**PI4K2B, Phosphatidylinositol 4-kinase type 2-beta in Homo sapiens**

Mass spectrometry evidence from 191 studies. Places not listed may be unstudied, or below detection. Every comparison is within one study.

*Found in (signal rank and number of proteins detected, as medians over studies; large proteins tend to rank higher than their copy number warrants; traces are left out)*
- EGI-1 cells  rank 1800 of 5800 (1 study)
- colon goblet cells  rank 2000 of 6800 (1 study)
- BT-549 cells  rank 2400 of 7500 (1 study)
- pancreas  rank 2000 of 5500 (2 studies)
- OVCAR-8 cells  rank 2100 of 6000 (1 study)
- RPE-1 cells  rank 1900 of 4600 (1 study)
- Ewing sarcoma cells  rank 2600 of 7300 (1 study)
- LM2 cells  rank 2800 of 7400 (1 study)
- transplanted colon organoids  rank 2600 of 6700 (1 study)
- CD4+ T cells  rank 2900 of 7700 (1 study)
- Huh7 cells  rank 3100 of 7900 (6 studies, 1200 to 5400)
- hCMEC/D3 cells  rank 2100 of 3200 (1 study)
- NCI-H660 cells  rank 3500 of 9500 (1 study)
- Huh7 cells (Homo sapiens with MERS coronavirus)  rank 3000 of 6900 (1 study)
- NCI-H929 cells  rank 3400 of 8500 (1 study)
- Huh7 cells (Homo sapiens with Severe acute respiratory syndrome coronavirus 2)  rank 3300 of 7600 (1 study)
- colon organoids  rank 3400 of 7500 (1 study)
- Huh7 cells (Homo sapiens with SARS coronavirus)  rank 3200 of 6500 (1 study)
- cancer-associated fibroblasts  rank 3400 of 6700 (2 studies, 2100 to 4700)
- MM.1S cells  rank 3500 of 6800 (3 studies, 2900 to 4300)
- proximal tubular epithelial cells  rank 3300 of 6400 (1 study)
- U937 cells  rank 3600 of 7300 (1 study)
- LNCaP cells  rank 4100 of 8800 (1 study)
- SaOS-2 cells  rank 3600 of 7000 (1 study)
- cancer cell lines  rank 3600 of 6600 (1 study)
- RC-K8 cells  rank 4000 of 7800 (1 study)
- MDA-MB-231 cells  rank 3900 of 7500 (4 studies, 3300 to 6700)
- A375 cells  rank 4000 of 7900 (2 studies, 3200 to 4800)
- head and neck squamous cell carcinoma tumor  rank 4300 of 9200 (1 study)
- HEK293T cells  rank 4000 of 7800 (5 studies, 2900 to 5800)
- LS180 cells  rank 4800 of 11000 (1 study)
- jejunal enterocytes  rank 3700 of 6200 (1 study)
- KM12 cells  rank 3800 of 6700 (1 study)
- SUM159PT cells  rank 3500 of 5600 (1 study)
- THP-1 macrophages  rank 4000 of 7100 (1 study)
- JJN-3 cells  rank 4300 of 8400 (1 study)
- fibroblasts  rank 4000 of 7300 (3 studies, 4000 to 5100)
- HCT-15 cells  rank 3500 of 5400 (1 study)
- NALM-6 cells  rank 4300 of 8100 (1 study)
- prostate cancer organoids  rank 4000 of 7100 (1 study)
- N/TERT-1 keratinocytes  rank 4000 of 6900 (1 study)
- renal proximal tubular epithelial cells (Homo sapiens with BK polyomavirus)  rank 4200 of 7500 (1 study)
- HFFF-TERT fibroblasts  rank 3600 of 5700 (1 study)
- U-87 MG cells  rank 4300 of 7900 (2 studies, 3900 to 4800)
- SW1463 cells  rank 4500 of 8600 (1 study)
- HCT116 cells  rank 4600 of 8500 (6 studies, 2000 to 5700)
- HFFF-TERT fibroblasts (Homo sapiens with Vaccinia virus)  rank 3800 of 5800 (1 study)
- DLD-1 cells  rank 4700 of 8900 (3 studies, 4500 to 6100)
- H1299 cells  rank 4300 of 7500 (2 studies, 3700 to 5000)
- GP2d cells  rank 3900 of 6200 (1 study)
- THP-1 macrophages (Homo sapiens with Vaccinia virus)  rank 4300 of 7200 (1 study)
- 293T cells (Homo sapiens with Severe acute respiratory syndrome coronavirus 2)  rank 4400 of 7600 (1 study)
- 293T cells  rank 4400 of 7600 (1 study)
- IMR-90 cells  rank 4400 of 7500 (1 study)
- MCF10A cells  rank 4400 of 7500 (2 studies, 3700 to 5100)
- HT-1080 cells  rank 4700 of 8500 (2 studies, 4200 to 5200)
- H441 cells  rank 4500 of 7600 (3 studies, 2000 to 4900)
- PC-3 cells  rank 4300 of 7100 (2 studies, 3600 to 5100)
- renal proximal tubular epithelial cells  rank 4500 of 7500 (1 study)
- MDA-MB-468 cells  rank 4700 of 8200 (2 studies, 3800 to 5500)
- fibroblasts (Homo sapiens with Human betaherpesvirus 5)  rank 4300 of 6900 (1 study)
- Calu-3 cells  rank 4400 of 7400 (2 studies, 4200 to 4700)
- Hs 578T cells  rank 3800 of 5500 (1 study)
- MDA-MB-231-LM2 cells  rank 3900 of 5600 (1 study)
- K562 cells  rank 4400 of 7300 (4 studies, 1500 to 5200)
- BT-474 cells  rank 4600 of 7700 (2 studies, 3700 to 5400)
- lung adenocarcinoma cells  rank 4400 of 7100 (2 studies, 3800 to 5000)
- 22Rv1 cells  rank 4400 of 7000 (2 studies, 4300 to 4600)
- cultured breast cell line  rank 4400 of 6900 (1 study)
- HepG2 cells  rank 4900 of 8400 (4 studies, 3300 to 5600)
- HAP1 cells  rank 4500 of 7200 (6 studies, 3900 to 6100)
- Caco-2 cells (Homo sapiens with Severe acute respiratory syndrome coronavirus 2)  rank 4600 of 7400 (1 study)
- HMy2.C1R cells  rank 4700 of 7700 (1 study)
- SK-MEL-28 cells  rank 5600 of 11000 (1 study)
- urothelial cells  rank 4700 of 7500 (1 study)
- osteoblasts  rank 4500 of 7100 (1 study)
- bone marrow mesenchymal stem cells  rank 4500 of 7100 (1 study)
- SK-MEL-2 cells  rank 4400 of 6600 (1 study)
- OCI-Ly1 cells  rank 4800 of 7900 (1 study)
- urothelial cells (Homo sapiens with BK polyomavirus)  rank 4700 of 7500 (1 study)
- PANC-1 cells  rank 4900 of 8400 (1 study)
- Calu-3 cells (Homo sapiens with Severe acute respiratory syndrome coronavirus 2)  rank 4700 of 7500 (2 studies, 4500 to 4800)
- Caco-2 cells  rank 4700 of 7400 (1 study)
- intestinal organoid monolayers (Homo sapiens with microbial community)  rank 4400 of 6300 (1 study)
- colorectal tumor  rank 4900 of 8000 (2 studies, 3200 to 6700)
- MFM223 and MDA-MB-231 cells  rank 4600 of 6900 (1 study)
- COR-L24 cells  rank 5100 of 8500 (1 study)
- LS1034 cells  rank 4900 of 7900 (1 study)
- iPSC-derived macrophages  rank 5300 of 9100 (1 study)
- HEK293 cells  rank 5000 of 8200 (8 studies, middle half 4400 to 5300)
- valve interstitial cells  rank 4800 of 7600 (1 study)
- T-ALL cells  rank 4800 of 7500 (1 study)
- LP-1 cells  rank 5000 of 8100 (1 study)
- CD8+ CAR-T cells  rank 4400 of 6400 (1 study)
- lymphoma cell lines  rank 5300 of 9100 (1 study)
- MCF-7 cells  rank 4900 of 7800 (9 studies, middle half 4400 to 5000)
- microglia  rank 4800 of 7200 (1 study)
- articular chondrocytes  rank 4800 of 7200 (1 study)
- cultured cancer cells  rank 5100 of 8300 (1 study)
- HMC3 cells  rank 5100 of 8100 (2 studies, 5000 to 5100)
- placenta barrier model  rank 4800 of 7200 (1 study)
- SNU-C5 cells (Homo sapiens with Escherichia coli)  rank 5400 of 9100 (1 study)
- SNU-C5 cells  rank 5100 of 8000 (1 study)
- SU.86.86 cells  rank 5100 of 7900 (1 study)
- MIA PaCa-2 cells  rank 5100 of 7800 (2 studies, 4700 to 5400)
- HT-29 cells  rank 5600 of 9400 (2 studies, 5500 to 5700)
- lung  rank 5400 of 8800 (1 study)
- A-498 cells  rank 5000 of 7400 (1 study)
- osteosarcoma cells  rank 4900 of 7100 (1 study)
- OPM-2 cells  rank 5400 of 8100 (1 study)
- foreskin fibroblasts  rank 5600 of 9000 (1 study)
- D283 Med cells  rank 5800 of 9600 (1 study)
- HFFF-TERT fibroblasts (Homo sapiens with Human betaherpesvirus 5)  rank 5200 of 7800 (1 study)
- fibroblasts (Homo sapiens with Murine respirovirus)  rank 5100 of 7300 (1 study)
- PSN1 cells  rank 5600 of 8900 (1 study)
- induced pluripotent stem cells  rank 5300 of 8000 (7 studies, 3800 to 6700)
- A549 cells (Homo sapiens with Influenza A virus)  rank 5600 of 8800 (2 studies, 5400 to 5800)
- Jurkat cells  rank 5300 of 7700 (5 studies, 3800 to 5700)
- Flp-In 293 cells  rank 5300 of 7700 (1 study)
- Flp-In T-REx 293 cells  rank 5600 of 8300 (1 study)
- A549 cells  rank 5600 of 8400 (4 studies, 4600 to 6500)
- Merkel cell carcinoma xenograft tumor (Homo sapiens with Mus musculus)  rank 6400 of 11000 (1 study)
- lentoid bodies  rank 5800 of 8700 (1 study)
- 1321N1 cells  rank 6500 of 11000 (1 study)
- SW480 cells  rank 5800 of 8500 (1 study)
- embryonic stem cells  rank 6100 of 9300 (2 studies, 5900 to 6200)
- glioma stem cells  rank 5800 of 8500 (2 studies, 4900 to 6800)
- SH-SY5Y cells  rank 6200 of 9400 (3 studies, 5700 to 6700)
- iPSC-derived cardiomyocytes  rank 6800 of 11000 (1 study)
- prostate cancer cells  rank 6400 of 9600 (1 study)
- embryoid bodies  rank 6600 of 9500 (1 study)

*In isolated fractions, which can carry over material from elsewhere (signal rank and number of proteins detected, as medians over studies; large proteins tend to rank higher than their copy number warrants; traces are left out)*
- A549 cells, late endosomes (Homo sapiens with Influenza A virus)  rank 1000 of 7200 (1 study)
- HEK293T cells, lysosomes  rank 790 of 2700 (1 study)
- HEK293T cells, REEP5-positive ER membrane vesicles  rank 920 of 3700 (1 study)
- HEK293T cells, microsomes  rank 1500 of 6400 (1 study)
- A549 cells, early endosomes (Homo sapiens with Influenza A virus)  rank 2100 of 7400 (1 study)

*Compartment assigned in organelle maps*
- Golgi apparatus, including endosome and lysosome  HCC827 cells, MCF7 cells, NCI-H322 cells, U251 cells
- golgi apparatus  SGBS adipocytes

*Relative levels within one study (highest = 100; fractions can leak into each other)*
- HCC1419 cells 100, MCF7 cells 49, CAL-51 cells 41, T47D cells 39, down to HCC38 cells 29
- fractions of HEK293T cells: REEP5-positive ER membrane vesicles 100, microsomes 74, whole 24
- fractions of MDA-MB-231 cells: small extracellular vesicles 100, blebbisomes 66, motile vesicles 40, large extracellular vesicles 36

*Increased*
- human A549 lung epithelial cells carrying an ISG15-promoter Renilla reporter (AIR cells) | wild-type IFN-beta 10x vs mock | 1.6x (n=3)
- human A549 lung epithelial cells carrying an ISG15-promoter Renilla reporter (AIR cells) | IFN-beta deltaS13 10x vs mock | 2.7x (n=3)
- primary B cells isolated from human peripheral blood and cultured | EBV infection (2 days) vs uninfected | 1.6x (n=3)
- primary B cells isolated from human peripheral blood and cultured | EBV infection (4 days) vs uninfected | 2.4x (n=3)
- primary B cells isolated from human peripheral blood and cultured | EBV infection (7 days) vs uninfected | 2.3x (n=3)
- primary B cells isolated from human peripheral blood and cultured | EBV infection (14 days) vs uninfected | 2.5x (n=3)
- primary B cells isolated from human peripheral blood and cultured | EBV infection (28 days) vs uninfected | 2.5x (n=3)
- surgically resected breast tissue from patients with triple-negative breast cancer | triple-negative breast tumor vs matched adjacent non-tumor tissue | 1.6x (n=9)
- primary human CD4 T cells | 100 U interferon-beta vs vehicle at time point 7 | 1.8x (n=4)
- primary human CD4 T cells | 1000 U interferon-beta vs vehicle at time point 7 | 1.9x (n=4)
- cultured human cells | STM METTL3 inhibitor vs DMSO | 1.4x (n=4)
- human Hap1 cells | chloroquine vs untreated | 2x (n=2)
- human Hap1 cells | chloroquine vs untreated, both DDI2 knockout | 1.8x (n=2)
- human HEK293T cells | NDUFB10 knockout vs wild type | 1.6x (n=3)
- human HFFF-TERT fibroblasts | MG132 (from 2 h after infection) vs no MG132, in vaccinia virus infection at 12 h | 1.4x (n=3)
- human HMC3 microglial cells | narciclasine (24 h) vs DMSO | 1.7x (n=3)
- human induced pluripotent stem cells differentiated into keratinocytes in culture | day 17 of differentiation vs day 0 | 1.6x (n=5)
- human KOLF2.1J iPSCs differentiated into neurons in culture | day 10 of neuronal differentiation vs undifferentiated iPSCs | 1.9x (n=5)
- human KOLF2.1J iPSCs differentiated into neurons in culture | day 14 of neuronal differentiation vs undifferentiated iPSCs | 2.1x (n=5)
- human KOLF2.1J iPSCs differentiated into neurons in culture | day 21 of neuronal differentiation vs undifferentiated iPSCs | 2.1x (n=5)
- human KOLF2.1J iPSCs differentiated into neurons in culture | day 28 of neuronal differentiation vs undifferentiated iPSCs | 2.1x (n=5)
- human Ff-I01 iPSCs differentiated into hepatocyte-like cells in 2D culture | day 9 of differentiation vs day 0 iPSCs | 1.4x (n=3)
- human Ff-I01 iPSCs differentiated into hepatocyte-like cells in 2D culture | day 11 of differentiation vs day 0 iPSCs | 1.9x (n=3)
- human Ff-I01 iPSCs differentiated into hepatocyte-like cells in 2D culture | day 13 of differentiation vs day 0 iPSCs | 3.3x (n=3)
- human Ff-I01 iPSCs differentiated into hepatocyte-like cells in 2D culture | day 17 of differentiation vs day 0 iPSCs | 4.6x (n=2)
- human Ff-I01 iPSCs differentiated into hepatocyte-like cells in 2D culture | day 21 of differentiation vs day 0 iPSCs | 3.4x (n=3)
- lysosomes isolated by Lyso-IP from human K562 CRISPRi cells (total lysosomal extract) | ATP6V1E1 knockdown vs non-targeting control | 1.4x (n=3)
- membrane proteins from human lung adenocarcinoma cell lines | CL1-5 cell line vs CL1-0 cell line | 1.8x (n=3)
- human MCF7 breast cancer cells | long-term estrogen-deprived (LTED) vs parental, both serum-starved and unstimulated | 1.8x (n=3)
- human MCF7 breast cancer cells | long-term estrogen-deprived (LTED) cells in their own estrogen-free medium vs parental cells in normal medium | 2.1x (n=3)
- human MCF7 breast cancer cells | long-term estrogen deprivation vs parental regular medium | 2.6x (n=3)
- human MDA-MB-231 breast cancer cells | PLXNB2 siRNA knockdown vs control siRNA, both as clusters | 1.8x (n=3)
- human NCI-H1944 lung adenocarcinoma cells | IFN-γ (24 h) vs no IFN-γ, both with negative control siRNA | 1.3x (n=3)
- human OMM2.5 uveal melanoma cells expressing Cas9 with a doxycycline-inducible CDS2 sgRNA | doxycycline-induced CDS2 knockout vs DMSO vehicle | 1.3x (n=3)
- human THP-1 monocytic cells | 40 nM bis-HTE-dd-cGAMP for 18 h vs untreated | 1.5x (n=4)
- small extracellular vesicles from human triple-negative breast cancer cells | chloroquine vs untreated | 1.4x (n=3)

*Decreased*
- human A375 melanoma cells | riboflavin-deficient vs 1 µM riboflavin medium, 144 h | 1.9x (n=5)
- human HEK293T cells | chronic heat stress 39 °C for 1 day vs 37 °C, wild type | 1.7x (n=3)
- human HEK293T cells | chronic heat stress 39 °C for 1 day vs 37 °C, Hsp90α knockout | 1.5x (n=3)
- human HEK293T cells | NDUFS2 knockout vs wild type | 1.5x (n=3)
- human HFFF-TERT telomerase-immortalised foreskin fibroblasts | MVA infection (12 h) vs mock-infected | 1.3x (n=2)
- proliferative early-passage human IMR90 lung fibroblasts | Inflachromene (5 days) vs untreated | 2.2x (n=3)
- proliferative early-passage human IMR90 lung fibroblasts | DMAG-17 (3 days) vs untreated | 1.9x (n=3)
- H9 human embryonic stem cells differentiating into induced neurons by NGN2 induction | day 4 vs day 0 of neuronal differentiation | 1.7x (n=2)
- H9 human embryonic stem cells differentiating into induced neurons by NGN2 induction | day 6 vs day 0 of neuronal differentiation | 2x (n=2)
- H9 human embryonic stem cells differentiating into induced neurons by NGN2 induction | day 8 vs day 0 of neuronal differentiation | 2x (n=2)
- H9 human embryonic stem cells differentiating into induced neurons by NGN2 induction | day 10 vs day 0 of neuronal differentiation | 2.3x (n=2)
- H9 human embryonic stem cells differentiating into induced neurons by NGN2 induction | day 12 vs day 0 of neuronal differentiation | 2.7x (n=2)
- human iPSC-derived cells carrying doxycycline-inducible NGN2, cultured feeder-free | day 7 of neuronal induction vs undifferentiated iPSCs | 7.9x (n=3)
- human iPSC-derived cells carrying doxycycline-inducible NGN2, cultured feeder-free | day 14 of neuronal induction vs undifferentiated iPSCs | 4.3x (n=3)
- human iPSC-derived cardiomyocytes | day 60 vs day 5 of maturation, wild type | quantified only in WT day 5 (n=3)
- human iPSC-derived cardiomyocytes | day 60 vs day 5 of maturation, cTnC D65A mutant | quantified only in D65A day 5 (n=3)
- human MM1.S multiple myeloma cells | dexamethasone plus spironolactone 10 µM vs solvent control | 1.7x (n=4)
- pancreatic cells differentiated in vitro from human embryonic stem cell line HUES8 | day 59 duct-like organoids vs day 13 pancreatic progenitors | 1.3x (n=3)
- human PaTu-8902 pancreatic cancer cells | 500 nM brequinar (7 days) vs DMSO | 1.4x (n=3)
- human PaTu-8902 pancreatic cancer cells | 5 uM brequinar (7 days) vs DMSO | 1.7x (n=3)
- human POE Ewing sarcoma cells with doxycycline-inducible EWSR1-FLI1 shRNA | doxycycline-induced EWSR1-FLI1 knockdown vs untreated | 1.6x (n=3)
- human RD embryonal rhabdomyosarcoma cells | STAU1 knockdown vs control | 1.7x (n=3)
- human ReNcell neural stem cells differentiated into neurons | day 3 vs day 0 of neuronal induction, 2D culture | 1.6x (n=2)
- human ReNcell neural stem cells differentiated into neurons | day 8 vs day 0 of neuronal induction, 2D culture | 1.9x (n=2)
- human ReNcell neural stem cells differentiated into neurons | day 18 vs day 0 of neuronal induction, 2D culture | 1.5x (n=2)
- human SH-SY5Y neuroblastoma cells | differentiation for 10 days vs undifferentiated, wild type | 2.3x (n=3)

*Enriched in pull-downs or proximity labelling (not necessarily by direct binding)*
- streptavidin pull-downs from human 16HBE bronchial epithelial cells | CAR-BirA BioID vs control construct | quantified only in CAR-BirA (n=4)
- anti-FLAG pull-downs from human HEK293 cells | FLAG-ACAD11 pull-down vs empty vector control pull-down | 5.1x (n=5)
- GFP-Trap pull-downs from human HEK293 cells overexpressing EGFP-tagged constructs | EGFP-MAST1 truncation mast27 pull-down vs EGFP alone | 9.4x (n=3)
- GFP-Trap pull-downs from human HEK293 cells overexpressing EGFP-tagged constructs | EGFP-MAST1 truncation mast116 pull-down vs EGFP alone | 11x (n=3)
- GFP-Trap pull-downs from human HEK293 cells overexpressing EGFP-tagged constructs | EGFP-MAST1 truncation mast168 pull-down vs EGFP alone | 11x (n=3)
- probe-labelled, click-enriched proteins from human HEK293T cells overexpressing ZDHHC20 | ZDHHC20(Y181G) vs wild-type ZDHHC20, both labelled with 18-Bz probe | quantified only in Y181G mutant (n=4)
- NeutrAvidin pull-downs of clicked lipid-probe-labelled proteins from human HEK293T cells | YnPal probe vs palmitic acid control | quantified only in YnPal wild type (n=2)
- acyl-biotin exchange pull-downs from human HEK293T cells | with hydroxylamine vs without hydroxylamine | quantified only in with hydroxylamine (n=2)

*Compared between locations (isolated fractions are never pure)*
- Homo sapiens A549 cells | late vs early endosomes, infected without amphotericin B | 2.7x higher (n=3)
- Homo sapiens | cancer-associated fibroblasts vs cancer cell lines | 2.5x higher (n=3)
- human HEK293T cells expressing cleavable epitope-tagged REEP5 | microsomes vs cell lysate | 3.1x higher (n=3)
- human HEK293T cells expressing cleavable epitope-tagged SEC61b | microsomes vs cell lysate | 2.7x higher (n=3)
- extracellular vesicles from human MDA-MB-231 breast cancer cells | MoVes vs small EVs | 2.3x lower (n=3)

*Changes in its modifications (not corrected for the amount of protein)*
- K137 GlyGly(K) remnant of ubiquitin and ISG15 conjugation (Q8TCG2): lipid droplets isolated from oleic acid-treated, Mycobacterium tuberculosis-infected human THP-1 macrophages | ISG15 knockdown vs control | quantified only in Control (n=3)
- K411 ubiquitination (GlyGly-Lys) (Q8TCG2): human A549-ACE2 cells | SARS-CoV-2 infection (24 h) vs mock | quantified only in SARS-CoV-2 24 h (n=4)
- S17 phosphorylation (Q8TCG2): FACS-sorted erythroid cells from in vitro differentiation of human CD34+ hematopoietic stem and progenitor cells | orthochromatic stage vs polychromatophilic stage | 1.9x higher (n=4)
- S17 phosphorylation (Q8TCG2): human pancreatic ductal adenocarcinoma cells | copanlisib plus subasumstat (24 h) vs vehicle control (24 h) | 1.5x higher (n=3)
- S17 phosphorylation (Q8TCG2): human RPE1 epithelial cells | DYRK1B-SFB overexpression (doxycycline, 36 h) vs DYRK1B control line | 1.4x higher (n=2)
- S466 phosphorylation (Q8TCG2): human OVCAR5 ovarian cancer cells | cisplatin for 24 h vs untreated, V5-CT45 cells | 2.6x lower (n=4)